## Spag4 (Sperm-associated antigen 4 protein) in Rattus norvegicus [O55034]

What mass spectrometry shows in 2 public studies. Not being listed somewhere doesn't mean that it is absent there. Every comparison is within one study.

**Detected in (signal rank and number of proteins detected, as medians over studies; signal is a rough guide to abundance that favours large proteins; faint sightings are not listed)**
• spermatocytes	rank 240 of 4300 (1 study)
• spermatids	rank 280 of 4200 (1 study)
• Sertoli cells	rank 2800 of 4400 (1 study)
• lung	rank 3400 of 5100 (1 study)